# Felis catus Fibrinogen alpha chain (FGA)

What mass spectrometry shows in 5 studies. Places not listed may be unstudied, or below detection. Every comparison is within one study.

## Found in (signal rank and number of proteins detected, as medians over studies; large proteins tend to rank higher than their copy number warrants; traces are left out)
* blood serum — rank 75 of 1600 (1 study)
* urine — rank 78 of 200 (1 study)
* connective tissue — rank 340 of 1800 (1 study)
* heart — rank 240 of 530 (1 study)

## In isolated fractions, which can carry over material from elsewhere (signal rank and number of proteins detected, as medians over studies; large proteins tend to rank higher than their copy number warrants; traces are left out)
* blood plasma, extracellular vesicles — rank 6 of 120 (1 study)